Proteins of extracellular vesicles isolated from human cerebrospinal fluid (1 to 236 of 472)

Extracellular vesicles were isolated from human cerebrospinal fluid with an affinity-capture kit that binds phosphatidylserine exposed on the vesicle surface. The captured proteins were briefly run into a gel, digested with trypsin in the gel and identified by LC-MS/MS. Cerebrospinal fluid bathes the brain and spinal cord, so its vesicles can come from neurons and glia as well as from cells lining the ventricles and from blood.

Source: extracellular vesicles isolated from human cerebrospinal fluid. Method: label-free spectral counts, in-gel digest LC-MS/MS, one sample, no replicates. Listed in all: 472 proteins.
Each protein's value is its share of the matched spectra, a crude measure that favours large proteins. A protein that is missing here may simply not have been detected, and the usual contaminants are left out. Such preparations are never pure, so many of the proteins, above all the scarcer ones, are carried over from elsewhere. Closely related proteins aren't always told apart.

AHNAK (Neuroblast differentiation-associated protein AHNAK) [Q09666]: 26000 ppm, annotated in: nucleus; ANXA6 (Annexin A6) [P08133]: 20000 ppm, annotated in: cytoplasm and melanosome; ANXA5 (Annexin A5) [P08758]: 20000 ppm; ATP1A2 (Sodium/potassium-transporting ATPase subunit alpha-2) [P50993]: 16000 ppm, annotated in: membrane and cell membrane; HSP90AA1 (Heat shock protein HSP 90-alpha) [P07900]: 14000 ppm, annotated in: nucleus and cytoplasm; MYOF (Myoferlin) [Q9NZM1]: 12000 ppm, annotated in: cell membrane and nucleus; EPHX1 (Epoxide hydrolase 1) [P07099]: 12000 ppm, annotated in: microsome membrane and endoplasmic reticulum; ANXA2 (Annexin A2) [P07355]: 12000 ppm, annotated in: secreted and extracellular space.
ANXA1 (Annexin A1) [P04083]: 10000 ppm, annotated in: nucleus and cytoplasm; VIM (Vimentin) [P08670]: 8800 ppm, annotated in: cytoplasm and cytoskeleton; ANXA11 (Annexin A11) [P50995]: 8500 ppm, annotated in: cytoplasm and melanosome; ENPP6 (Glycerophosphocholine cholinephosphodiesterase ENPP6) [Q6UWR7]: 7300 ppm, annotated in: cell membrane; ANXA7 (Annexin A7) [P20073]: 7300 ppm; CPNE6 (Copine-6) [O95741]: 6600 ppm, annotated in: cytoplasm and cell membrane; GNAI2 (Guanine nucleotide-binding protein G(i) subunit alpha-2) [P04899]: 6600 ppm, annotated in: cytoplasm and cytoskeleton; CLTC (Clathrin heavy chain 1) [Q00610]: 6600 ppm, annotated in: cytoplasmic vesicle membrane and membrane.
EPB41L2 (Band 4.1-like protein 2) [O43491]: 6600 ppm, annotated in: cytoplasm and cytoskeleton; TUBA1A (Tubulin alpha-1A chain) [Q71U36]: 6400 ppm, annotated in: cytoplasm and cytoskeleton; TUBB (Tubulin beta chain) [P07437]: 6400 ppm, annotated in: cytoplasm and cytoskeleton; ANXA4 (Annexin A4) [P09525]: 6400 ppm, annotated in: zymogen granule membrane; PRKCA (Protein kinase C alpha type) [P17252]: 6000 ppm, annotated in: cytoplasm and cell membrane; HSP90AB1 (Heat shock protein HSP 90-beta) [P08238]: 5800 ppm, annotated in: cytoplasm and melanosome; CACNA2D1 (Voltage-dependent calcium channel subunit alpha-2/delta-1) [P54289]: 5800 ppm, annotated in: membrane and cell membrane; LRP1 (Prolow-density lipoprotein receptor-related protein 1) [Q07954]: 5600 ppm, annotated in: cell membrane and membrane.
AHCYL1 (S-adenosylhomocysteine hydrolase-like protein 1) [O43865]: 5600 ppm, annotated in: endoplasmic reticulum and cytoplasm; EIF3A (Eukaryotic translation initiation factor 3 subunit A) [Q14152]: 5300 ppm, annotated in: cytoplasm; TLN1 (Talin-1) [Q9Y490]: 5300 ppm, annotated in: cell projection and ruffle membrane; SRI (Sorcin) [P30626]: 5300 ppm, annotated in: cytoplasm and sarcoplasmic reticulum membrane; ATP2B4 (Plasma membrane calcium-transporting ATPase 4) [P23634]: 5100 ppm, annotated in: cell membrane and cell projection; CPNE3 (Copine-3) [O75131]: 4900 ppm, annotated in: nucleus and cytoplasm; APOE (Apolipoprotein E) [P02649]: 4900 ppm, annotated in: secreted and extracellular space; CAND1 (Cullin-associated NEDD8-dissociated protein 1) [Q86VP6]: 4900 ppm, annotated in: cytoplasm and nucleus.
SPTAN1 (Spectrin alpha chain, non-erythrocytic 1) [Q13813]: 4700 ppm, annotated in: cytoplasm and cytoskeleton; MFGE8 (Lactadherin) [Q08431]: 4500 ppm, annotated in: membrane and secreted; SLC44A2 (Choline transporter-like protein 2) [Q8IWA5]: 4500 ppm, annotated in: cell membrane and mitochondrion; DYNC1H1 (Cytoplasmic dynein 1 heavy chain 1) [Q14204]: 4500 ppm, annotated in: cytoplasm and cytoskeleton; PKM (Pyruvate kinase PKM) [P14618]: 4300 ppm, annotated in: cytoplasm and nucleus; PRDX6 (Peroxiredoxin-6) [P30041]: 4300 ppm, annotated in: cytoplasm and lysosome; HSPA8 (Heat shock cognate 71 kDa protein) [P11142]: 4100 ppm, annotated in: cytoplasm and melanosome; NCL (Nucleolin) [P19338]: 4100 ppm, annotated in: nucleus and nucleolus.
ATP1A1 (Sodium/potassium-transporting ATPase subunit alpha-1) [P05023]: 4100 ppm, annotated in: cell membrane and basolateral cell membrane; FLOT1 (Flotillin-1) [O75955]: 3800 ppm, annotated in: cell membrane and endosome; GNB2 (Guanine nucleotide-binding protein G(I)/G(S)/G(T) subunit beta-2) [P62879]: 3800 ppm, annotated in: cytoplasm and perinuclear region; SLC3A2 (Amino acid transporter heavy chain SLC3A2) [P08195]: 3800 ppm, annotated in: apical cell membrane and cell membrane; HUWE1 (E3 ubiquitin-protein ligase HUWE1) [Q7Z6Z7]: 3600 ppm, annotated in: cytoplasm and nucleus; EHD1 (EH domain-containing protein 1) [Q9H4M9]: 3600 ppm, annotated in: recycling endosome membrane and early endosome membrane; GNAO1 (Guanine nucleotide-binding protein G(o) subunit alpha) [P09471]: 3600 ppm, annotated in: cell membrane and membrane; ACTB (Actin, cytoplasmic 1) [P60709]: 3600 ppm, annotated in: cytoplasm and cytoskeleton.
RAB7A (Ras-related protein Rab-7a) [P51149]: 3600 ppm, annotated in: cytoplasmic vesicle and phagosome membrane; PLXNB2 (Plexin-B2) [O15031]: 3600 ppm, annotated in: cell membrane; CBR1 (Carbonyl reductase [NADPH] 1) [P16152]: 3400 ppm, annotated in: cytoplasm; GSN (Gelsolin) [P06396]: 3400 ppm, annotated in: cytoplasm and cytoskeleton; SPTBN1 (Spectrin beta chain, non-erythrocytic 1) [Q01082]: 3400 ppm, annotated in: cytoplasm and cytoskeleton; CP (Ceruloplasmin) [P00450]: 3400 ppm, annotated in: secreted; PTGFRN (Prostaglandin F2 receptor negative regulator) [Q9P2B2]: 3400 ppm, annotated in: endoplasmic reticulum and Golgi; GFAP (Glial fibrillary acidic protein) [P14136]: 3400 ppm, annotated in: cytoplasm.
PADI2 (Protein-arginine deiminase type-2) [Q9Y2J8]: 3400 ppm, annotated in: cytoplasm; VCL (Vinculin) [P18206]: 3200 ppm, annotated in: cell membrane and cell junction; ITGB1 (Integrin beta-1) [P05556]: 3200 ppm, annotated in: cell membrane and cell projection; IQGAP1 (Ras GTPase-activating-like protein IQGAP1) [P46940]: 3200 ppm, annotated in: cell membrane and nucleus; CRABP1 (Cellular retinoic acid-binding protein 1) [P29762]: 3000 ppm, annotated in: cytoplasm; CLU (Clusterin) [P10909]: 3000 ppm, annotated in: secreted and cytoplasm; CD81 (CD81 antigen) [P60033]: 3000 ppm, annotated in: cell membrane and basolateral cell membrane; PDCD6IP (Programmed cell death 6-interacting protein) [Q8WUM4]: 3000 ppm, annotated in: cytoplasm and cytosol.
ANPEP (Aminopeptidase N) [P15144]: 3000 ppm, annotated in: cell membrane; PHGDH (D-3-phosphoglycerate dehydrogenase) [O43175]: 3000 ppm; EIF3CL (Eukaryotic translation initiation factor 3 subunit C-like protein) [B5ME19]: 3000 ppm, annotated in: cytoplasm; MRC2 (C-type mannose receptor 2) [Q9UBG0]: 2800 ppm, annotated in: membrane; SELENBP1 (Methanethiol oxidase) [Q13228]: 2800 ppm, annotated in: nucleus and cytoplasm; ENO1 (Alpha-enolase) [P06733]: 2800 ppm, annotated in: cytoplasm and cell membrane; HMGB1 (High mobility group protein B1) [P09429]: 2800 ppm, annotated in: nucleus and chromosome; C3 (Complement C3) [P01024]: 2800 ppm, annotated in: secreted and cell surface.
SLC44A1 (Choline transporter-like protein 1) [Q8WWI5]: 2800 ppm, annotated in: cell membrane and mitochondrion; EIF3L (Eukaryotic translation initiation factor 3 subunit L) [Q9Y262]: 2800 ppm, annotated in: cytoplasm; ADAM10 (Disintegrin and metalloproteinase domain-containing protein 10) [O14672]: 2800 ppm, annotated in: cell membrane and Golgi; GAPDH (Glyceraldehyde-3-phosphate dehydrogenase) [P04406]: 2600 ppm, annotated in: cytoplasm and cytosol; NT5E (5'-nucleotidase) [P21589]: 2600 ppm, annotated in: cell membrane; PLEC (Plectin) [Q15149]: 2600 ppm, annotated in: cytoplasm and cytoskeleton; PGRMC1 (Membrane-associated progesterone receptor component 1) [O00264]: 2600 ppm, annotated in: microsome membrane and smooth endoplasmic reticulum membrane; CYB5R3 (NADH-cytochrome b5 reductase 3) [P00387]: 2600 ppm, annotated in: endoplasmic reticulum and mitochondrion.
ANO6 (Anoctamin-6) [Q4KMQ2]: 2600 ppm, annotated in: cell membrane; NCAM1 (Neural cell adhesion molecule 1) [P13591]: 2600 ppm, annotated in: cell membrane and secreted; ATP1B1 (Sodium/potassium-transporting ATPase subunit beta-1) [P05026]: 2600 ppm, annotated in: cell membrane and apical cell membrane; VAT1 (Synaptic vesicle membrane protein VAT-1 homolog) [Q99536]: 2600 ppm, annotated in: cytoplasm and mitochondrion; ATL3 (Atlastin-3) [Q6DD88]: 2600 ppm, annotated in: endoplasmic reticulum; EIF3B (Eukaryotic translation initiation factor 3 subunit B) [P55884]: 2600 ppm, annotated in: cytoplasm and stress granule; ARF1 (ADP-ribosylation factor 1) [P84077]: 2300 ppm, annotated in: Golgi and synapse; FLOT2 (Flotillin-2) [Q14254]: 2300 ppm, annotated in: cell membrane and membrane.
UBA1 (Ubiquitin-like modifier-activating enzyme 1) [P22314]: 2300 ppm, annotated in: cytoplasm and mitochondrion; PDCD6 (Programmed cell death protein 6) [O75340]: 2300 ppm, annotated in: endoplasmic reticulum and cytoplasmic vesicle; RTN4 (Reticulon-4) [Q9NQC3]: 2300 ppm, annotated in: endoplasmic reticulum and cell membrane; RAB1A (Ras-related protein Rab-1A) [P62820]: 2300 ppm, annotated in: Golgi and endoplasmic reticulum; ANXA3 (Annexin A3) [P12429]: 2300 ppm; ITGA1 (Integrin alpha-1) [P56199]: 2300 ppm, annotated in: membrane; UBR4 (E3 ubiquitin-protein ligase UBR4) [Q5T4S7]: 2300 ppm, annotated in: cytoplasm and cytoskeleton; PDGFRB (Platelet-derived growth factor receptor beta) [P09619]: 2300 ppm, annotated in: cell membrane and cytoplasmic vesicle.
DPYSL2 (Dihydropyrimidinase-related protein 2) [Q16555]: 2300 ppm, annotated in: cytoplasm and cytosol; GNA13 (Guanine nucleotide-binding protein subunit alpha-13) [Q14344]: 2300 ppm, annotated in: cell membrane and melanosome; NPM1 (Nucleophosmin) [P06748]: 2100 ppm, annotated in: nucleus and nucleolus; GNAQ (Guanine nucleotide-binding protein G(q) subunit alpha) [P50148]: 2100 ppm, annotated in: cell membrane and Golgi; RAP1B (Ras-related protein Rap-1b) [P61224]: 2100 ppm, annotated in: cell membrane and cytoplasm; YWHAE (14-3-3 protein epsilon) [P62258]: 2100 ppm, annotated in: nucleus and cytoplasm; HSPA1A (Heat shock 70 kDa protein 1A) [P0DMV8]: 2100 ppm, annotated in: cytoplasm and nucleus; CAPN5 (Calpain-5) [O15484]: 2100 ppm.
COMT (Catechol O-methyltransferase) [P21964]: 2100 ppm, annotated in: cytoplasm and cell membrane; AK1 (Adenylate kinase isoenzyme 1) [P00568]: 2100 ppm, annotated in: cytoplasm; ATP1B3 (Sodium/potassium-transporting ATPase subunit beta-3) [P54709]: 2100 ppm, annotated in: apical cell membrane and basolateral cell membrane; ENTPD2 (Ectonucleoside triphosphate diphosphohydrolase 2) [Q9Y5L3]: 2100 ppm, annotated in: cell membrane and endoplasmic reticulum; PEF1 (Peflin) [Q9UBV8]: 2100 ppm, annotated in: cytoplasm and endoplasmic reticulum; ANP32A (Acidic leucine-rich nuclear phosphoprotein 32 family member A) [P39687]: 2100 ppm, annotated in: nucleus and cytoplasm; CYFIP1 (Cytoplasmic FMR1-interacting protein 1) [Q7L576]: 2100 ppm, annotated in: cytoplasm and perinuclear region; CKB (Creatine kinase B-type) [P12277]: 2100 ppm, annotated in: cytoplasm and cytosol.
RAB2A (Ras-related protein Rab-2A) [P61019]: 2100 ppm, annotated in: endoplasmic reticulum and melanosome; NCKAP1 (Nck-associated protein 1) [Q9Y2A7]: 2100 ppm, annotated in: cell membrane and cell projection; CYP20A1 (Cytochrome P450 20A1) [Q6UW02]: 2100 ppm, annotated in: membrane; RAB11B (Ras-related protein Rab-11B) [Q15907]: 2100 ppm, annotated in: recycling endosome membrane and cytoplasmic vesicle; EEF1A1 (Elongation factor 1-alpha 1) [P68104]: 2100 ppm, annotated in: cytoplasm and nucleus; RPLP0 (Large ribosomal subunit protein uL10) [P05388]: 2100 ppm, annotated in: nucleus and cytoplasm; VCP (Transitional endoplasmic reticulum ATPase) [P55072]: 2100 ppm, annotated in: cytoplasm and cytosol; ALPL (Alkaline phosphatase, tissue-nonspecific isozyme) [P05186]: 2100 ppm, annotated in: cell membrane and extracellular vesicle membrane.
ITGA6 (Integrin alpha-6) [P23229]: 2100 ppm, annotated in: cell membrane; IPO7 (Importin-7) [O95373]: 2100 ppm, annotated in: cytoplasm and nucleus; LDHB (L-lactate dehydrogenase B chain) [P07195]: 1900 ppm, annotated in: cytoplasm and mitochondrion; CAPN1 (Calpain-1 catalytic subunit) [P07384]: 1900 ppm, annotated in: cytoplasm and cell membrane; RHOC (Rho-related GTP-binding protein RhoC) [P08134]: 1900 ppm, annotated in: cell membrane and cleavage furrow; GNB1 (Guanine nucleotide-binding protein G(I)/G(S)/G(T) subunit beta-1) [P62873]: 1900 ppm; EIF3D (Eukaryotic translation initiation factor 3 subunit D) [O15371]: 1900 ppm, annotated in: cytoplasm; RAC1 (Ras-related C3 botulinum toxin substrate 1) [P63000]: 1900 ppm, annotated in: cell membrane and melanosome.
MYH9 (Myosin-9) [P35579]: 1900 ppm, annotated in: cytoplasm and cytoskeleton; PYGB (Glycogen phosphorylase, brain form) [P11216]: 1900 ppm; CD82 (CD82 antigen) [P27701]: 1900 ppm, annotated in: cell membrane and cytoplasmic vesicle; SLC1A3 (Excitatory amino acid transporter 1) [P43003]: 1900 ppm, annotated in: cell membrane; FERMT2 (Fermitin family homolog 2) [Q96AC1]: 1900 ppm, annotated in: cytoplasm and cell cortex; ALCAM (CD166 antigen) [Q13740]: 1900 ppm, annotated in: cell membrane and cell projection; GGT5 (Glutathione hydrolase 5 proenzyme) [P36269]: 1900 ppm, annotated in: membrane; LDHA (L-lactate dehydrogenase A chain) [P00338]: 1900 ppm, annotated in: cytoplasm.
ENDOD1 (Endonuclease domain-containing 1 protein) [O94919]: 1900 ppm, annotated in: secreted; EZR (Ezrin) [P15311]: 1900 ppm, annotated in: apical cell membrane and cell projection; SLC6A1 (Sodium- and chloride-dependent GABA transporter 1) [P30531]: 1700 ppm, annotated in: cell membrane and presynapse; GSTP1 (Glutathione S-transferase P) [P09211]: 1700 ppm, annotated in: cytoplasm and mitochondrion; CD9 (CD9 antigen) [P21926]: 1700 ppm, annotated in: cell membrane and membrane; RPL12 (Large ribosomal subunit protein uL11) [P30050]: 1700 ppm, annotated in: cytoplasm; ST13P4 (Putative protein FAM10A4) [Q8IZP2]: 1700 ppm, annotated in: cytoplasm; G6PD (Glucose-6-phosphate 1-dehydrogenase) [P11413]: 1700 ppm, annotated in: cytoplasm and cytosol.
GYS1 (Glycogen [starch] synthase, muscle) [P13807]: 1700 ppm; GSTM3 (Glutathione S-transferase Mu 3) [P21266]: 1700 ppm, annotated in: cytoplasm; USO1 (General vesicular transport factor p115) [O60763]: 1700 ppm, annotated in: cytoplasm and cytosol; TPI1 (Triosephosphate isomerase) [P60174]: 1700 ppm, annotated in: cytoplasm; RAB14 (Ras-related protein Rab-14) [P61106]: 1700 ppm, annotated in: recycling endosome and early endosome membrane; PPIA (Peptidyl-prolyl cis-trans isomerase A) [P62937]: 1700 ppm, annotated in: cytoplasm and secreted; SLC5A5 (Sodium/iodide cotransporter) [Q92911]: 1700 ppm, annotated in: cell membrane and cytoplasm; EIF3E (Eukaryotic translation initiation factor 3 subunit E) [P60228]: 1700 ppm, annotated in: cytoplasm and nucleus.
GNAS (Guanine nucleotide-binding protein G(s) subunit alpha isoforms short) [P63092]: 1700 ppm, annotated in: cell membrane; GNAI3 (Guanine nucleotide-binding protein G(i) subunit alpha-3) [P08754]: 1700 ppm, annotated in: cytoplasm and cell membrane; EEF2 (Elongation factor 2) [P13639]: 1700 ppm, annotated in: cytoplasm and nucleus; CNP (2',3'-cyclic-nucleotide 3'-phosphodiesterase) [P09543]: 1700 ppm, annotated in: membrane and melanosome; APOA4 (Apolipoprotein A-IV) [P06727]: 1700 ppm, annotated in: secreted; EIF3M (Eukaryotic translation initiation factor 3 subunit M) [Q7L2H7]: 1700 ppm, annotated in: cytoplasm; PGK1 (Phosphoglycerate kinase 1) [P00558]: 1700 ppm, annotated in: cytoplasm and cytosol; SGCD (Delta-sarcoglycan) [Q92629]: 1500 ppm, annotated in: cell membrane and sarcolemma.
COL6A3 (Collagen alpha-3(VI) chain) [P12111]: 1500 ppm, annotated in: secreted and extracellular space; STOM (Stomatin) [P27105]: 1500 ppm, annotated in: cell membrane and cytoplasm; PRDX2 (Peroxiredoxin-2) [P32119]: 1500 ppm, annotated in: cytoplasm; ATP1B2 (Sodium/potassium-transporting ATPase subunit beta-2) [P14415]: 1500 ppm, annotated in: cell membrane; PPP2R1A (Serine/threonine-protein phosphatase 2A 65 kDa regulatory subunit A alpha isoform) [P30153]: 1500 ppm, annotated in: cytoplasm and nucleus; AKAP12 (A-kinase anchor protein 12) [Q02952]: 1500 ppm, annotated in: cytoplasm and cell cortex; SLC6A13 (Sodium- and chloride-dependent GABA transporter 2) [Q9NSD5]: 1500 ppm, annotated in: cell membrane and basolateral cell membrane; GJA1 (Gap junction alpha-1 protein) [P17302]: 1500 ppm, annotated in: cell membrane and cell junction.
NHERF1 (Na(+)/H(+) exchange regulatory cofactor NHE-RF1) [O14745]: 1500 ppm, annotated in: cytoplasm and apical cell membrane; UBE2O ((E3-independent) E2 ubiquitin-conjugating enzyme) [Q9C0C9]: 1500 ppm, annotated in: cytoplasm and nucleus; NIBAN1 (Protein Niban 1) [Q9BZQ8]: 1500 ppm, annotated in: cytoplasm and membrane; CPNE1 (Copine-1) [Q99829]: 1500 ppm, annotated in: nucleus and cytoplasm; IGSF8 (Immunoglobulin superfamily member 8) [Q969P0]: 1500 ppm, annotated in: cell membrane; KPNB1 (Importin subunit beta-1) [Q14974]: 1500 ppm, annotated in: cytoplasm and nucleus; HBB (Hemoglobin subunit beta) [P68871]: 1500 ppm; HNRNPK (Heterogeneous nuclear ribonucleoprotein K) [P61978]: 1500 ppm, annotated in: cytoplasm and nucleus.
PRDX5 (Peroxiredoxin-5, mitochondrial) [P30044]: 1500 ppm, annotated in: mitochondrion and cytoplasm; NAALAD2 (N-acetylated-alpha-linked acidic dipeptidase 2) [Q9Y3Q0]: 1500 ppm, annotated in: cell membrane; EIF3F (Eukaryotic translation initiation factor 3 subunit F) [O00303]: 1500 ppm, annotated in: cytoplasm; MAPK1 (Mitogen-activated protein kinase 1) [P28482]: 1500 ppm, annotated in: cytoplasm and cytoskeleton; DPP4 (Dipeptidyl peptidase 4) [P27487]: 1500 ppm, annotated in: secreted and cell membrane; BCAP31 (B-cell receptor-associated protein 31) [P51572]: 1300 ppm, annotated in: endoplasmic reticulum; NDRG1 (Protein NDRG1) [Q92597]: 1300 ppm, annotated in: cytoplasm and cytosol; TUBB4B (Tubulin beta-4B chain) [P68371]: 1300 ppm, annotated in: cytoplasm and cytoskeleton.
ARL6IP5 (PRA1 family protein 3) [O75915]: 1300 ppm, annotated in: endoplasmic reticulum and cell membrane; IGKC (Immunoglobulin kappa constant) [P01834]: 1300 ppm, annotated in: secreted and cell membrane; CD44 (CD44 antigen) [P16070]: 1300 ppm, annotated in: cell membrane and cell projection; PEBP1 (Phosphatidylethanolamine-binding protein 1) [P30086]: 1300 ppm, annotated in: cytoplasm; EIF3H (Eukaryotic translation initiation factor 3 subunit H) [O15372]: 1300 ppm, annotated in: cytoplasm; PARVA (Alpha-parvin) [Q9NVD7]: 1300 ppm, annotated in: cell junction and focal adhesion; GPI (Glucose-6-phosphate isomerase) [P06744]: 1300 ppm, annotated in: cytoplasm and secreted; ALDH9A1 (4-trimethylaminobutyraldehyde dehydrogenase) [P49189]: 1300 ppm, annotated in: cytoplasm and cytosol.
CDC42 (Cell division control protein 42 homolog) [P60953]: 1300 ppm, annotated in: cell membrane and cytoplasm; SLC4A4 (Electrogenic sodium bicarbonate cotransporter 1) [Q9Y6R1]: 1300 ppm, annotated in: basolateral cell membrane and cell membrane; ITGA9 (Integrin alpha-9) [Q13797]: 1300 ppm, annotated in: membrane; SEPTIN2 (Septin-2) [Q15019]: 1300 ppm, annotated in: cytoplasm and cytoskeleton; BST1 (ADP-ribosyl cyclase/cyclic ADP-ribose hydrolase 2) [Q10588]: 1300 ppm, annotated in: cell membrane; IGHM (Immunoglobulin heavy constant mu) [P01871]: 1300 ppm, annotated in: secreted and cell membrane; EIF4A2 (Eukaryotic initiation factor 4A-II) [Q14240]: 1300 ppm; NME1 (Nucleoside diphosphate kinase A) [P15531]: 1300 ppm, annotated in: cytoplasm and nucleus.
STXBP3 (Syntaxin-binding protein 3) [O00186]: 1300 ppm, annotated in: cytoplasm and cytosol; AP3B1 (AP-3 complex subunit beta-1) [O00203]: 1300 ppm, annotated in: cytoplasmic vesicle and clathrin-coated vesicle membrane; PLXNB1 (Plexin-B1) [O43157]: 1300 ppm, annotated in: cell membrane and secreted; EIF5B (Eukaryotic translation initiation factor 5B) [O60841]: 1300 ppm, annotated in: cytoplasm; ADH1B (All-trans-retinol dehydrogenase [NAD(+)] ADH1B) [P00325]: 1300 ppm, annotated in: cytoplasm; F2 (Prothrombin) [P00734]: 1300 ppm, annotated in: secreted and extracellular space; C9 (Complement component C9) [P02748]: 1300 ppm, annotated in: secreted and target cell membrane; PSMD2 (26S proteasome non-ATPase regulatory subunit 2) [Q13200]: 1300 ppm.
FN1 (Fibronectin) [P02751]: 1300 ppm, annotated in: secreted and extracellular space; SERPIND1 (Heparin cofactor 2) [P05546]: 1300 ppm; CD14 (Monocyte differentiation antigen CD14) [P08571]: 1300 ppm, annotated in: cell membrane and secreted; APOH (Beta-2-glycoprotein 1) [P02749]: 1300 ppm, annotated in: secreted; GGT1 (Glutathione hydrolase 1 proenzyme) [P19440]: 1300 ppm, annotated in: cell membrane; GDI1 (Rab GDP dissociation inhibitor alpha) [P31150]: 1300 ppm, annotated in: cytoplasm and Golgi; CNTN1 (Contactin-1) [Q12860]: 1300 ppm, annotated in: cell membrane; WASHC5 (WASH complex subunit 5) [Q12768]: 1300 ppm, annotated in: cytoplasm and cytosol.
CCT8 (T-complex protein 1 subunit theta) [P50990]: 1300 ppm, annotated in: cytoplasm and cytoskeleton; GSTM5 (Glutathione S-transferase Mu 5) [P46439]: 1300 ppm, annotated in: cytoplasm; GNL1 (Guanine nucleotide-binding protein-like 1) [P36915]: 1300 ppm; BSG (Basigin) [P35613]: 1300 ppm, annotated in: melanosome and cell membrane; EEF1G (Elongation factor 1-gamma) [P26641]: 1300 ppm; KCTD12 (BTB/POZ domain-containing protein KCTD12) [Q96CX2]: 1300 ppm, annotated in: presynaptic cell membrane and postsynaptic cell membrane; GCA (Grancalcin) [P28676]: 1300 ppm, annotated in: cytoplasm and cytoplasmic granule membrane; TKT (Transketolase) [P29401]: 1300 ppm.
S100B (Protein S100-B) [P04271]: 1100 ppm, annotated in: cytoplasm and nucleus; CRYAB (Alpha-crystallin B chain) [P02511]: 1100 ppm, annotated in: cytoplasm and nucleus; RAB23 (Ras-related protein Rab-23) [Q9ULC3]: 1100 ppm, annotated in: cell membrane and cytoplasm; IFITM2 (Interferon-induced transmembrane protein 2) [Q01629]: 1100 ppm, annotated in: cell membrane and lysosome; GNG12 (Guanine nucleotide-binding protein G(I)/G(S)/G(O) subunit gamma-12) [Q9UBI6]: 1100 ppm, annotated in: cell membrane; MRGPRF (Mas-related G-protein coupled receptor member F) [Q96AM1]: 1100 ppm, annotated in: cell membrane; TUBB2A (Tubulin beta-2A chain) [Q13885]: 1100 ppm, annotated in: cytoplasm and cytoskeleton; ATP2B2 (Plasma membrane calcium-transporting ATPase 2) [Q01814]: 1100 ppm, annotated in: cell membrane and synapse.
YWHAZ (14-3-3 protein zeta/delta) [P63104]: 1100 ppm, annotated in: cytoplasm and melanosome; RAB6A (Ras-related protein Rab-6A) [P20340]: 1100 ppm, annotated in: Golgi and cytoplasmic vesicle; ASS1 (Argininosuccinate synthase) [P00966]: 1100 ppm, annotated in: cytoplasm and cytosol; AHSG (Alpha-2-HS-glycoprotein) [P02765]: 1100 ppm, annotated in: secreted.

Annexins A1, A2, A4, A5, A6, A7 and A11 rank high alongside AHNAK, flotillin-1, EHD1 and lactadherin (MFGE8). Annexins are calcium-dependent phospholipid-binding proteins and common vesicle cargo, and a phosphatidylserine-based capture may favour them. Brain-cell proteins such as the glial sodium pump subunits ATP1A2 and ATP1B2, the oligodendrocyte enzyme ENPP6 and copine-6 appear next to apolipoprotein E, which likely comes from co-isolated lipoprotein particles rather than vesicle cargo. Values are each protein's share of the total signal in the sample, not absolute amounts.